**Ig-like domain-containing protein (A0A8W4FEL9) in Sus scrofa**

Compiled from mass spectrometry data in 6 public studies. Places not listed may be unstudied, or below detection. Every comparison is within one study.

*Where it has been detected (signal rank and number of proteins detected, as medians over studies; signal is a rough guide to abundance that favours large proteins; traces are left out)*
cerebrospinal fluid: no. 14 of 740 (1 study)
pancreas: no. 150 of 6000 (1 study)
blood serum: no. 72 of 320 (1 study)
lung: no. 400 of 6100 (1 study)
fermented sausage (Sus scrofa with Lactococcus lactis): no. 1300 of 1900 (1 study)

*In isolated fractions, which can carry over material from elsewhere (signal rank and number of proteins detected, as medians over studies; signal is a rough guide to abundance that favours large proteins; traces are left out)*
blood plasma, depleted of abundant proteins: no. 200 of 1100 (1 study)